# Gallus gallus UBE4B (Ubiquitination factor E4B)

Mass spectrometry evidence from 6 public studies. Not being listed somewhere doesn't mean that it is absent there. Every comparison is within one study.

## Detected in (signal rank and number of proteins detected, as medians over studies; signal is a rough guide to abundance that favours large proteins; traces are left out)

midbrain	no. 1900 of 5800 (1 study)
bursa of Fabricius (Gallus gallus with Reticuloendotheliosis virus)	no. 2900 of 5600 (1 study)
DT40 cells	no. 2900 of 5100 (2 studies, 2500 to 3300)
chondrogenic micromass culture	no. 3100 of 5900 (1 study)
brain	no. 3300 of 6300 (1 study)

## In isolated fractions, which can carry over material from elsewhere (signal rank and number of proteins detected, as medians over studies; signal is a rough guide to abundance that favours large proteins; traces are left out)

DT40 cells, chromatin	no. 720 of 4200 (1 study)

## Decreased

chondrogenic micromass cultures from chicken embryonic limb bud chondroprogenitor cells; day 15 vs day 1 of chondrogenic culture: 1.8x (n=3)